Amuc_0017 (Glycosyl hydrolase family 109 protein 1) in Akkermansia muciniphila

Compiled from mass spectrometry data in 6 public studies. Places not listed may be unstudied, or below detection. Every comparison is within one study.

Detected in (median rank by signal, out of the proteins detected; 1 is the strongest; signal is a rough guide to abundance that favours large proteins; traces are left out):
- cultured cells: rank 120 of 1100 (4 studies, 48 to 1100)
- feces (Mus musculus with Bacteroides caecimuris with Akkermansia muciniphila): rank 630 of 3900 (1 study)

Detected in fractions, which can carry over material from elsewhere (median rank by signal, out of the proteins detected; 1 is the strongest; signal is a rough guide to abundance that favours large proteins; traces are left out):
- cultured cells, EV-free supernatant: rank 120 of 1000 (1 study)

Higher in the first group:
- feces of gnotobiotic mice colonized with Bacteroides caecimuris | added Akkermansia muciniphila vs Bacteroides caecimuris alone, in control mice | quantified only in wild type, +Akkermansia (n=6)
- feces of gnotobiotic mice colonized with Bacteroides caecimuris | added Akkermansia muciniphila vs Bacteroides caecimuris alone, in Hsp60-deleted mice | quantified only in Hsp60 deletion, +Akkermansia (n=6)

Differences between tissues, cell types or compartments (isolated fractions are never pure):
- secreted fractions of Akkermansia muciniphila culture medium | extracellular vesicles vs EV-free supernatant | 29-fold lower (n=3)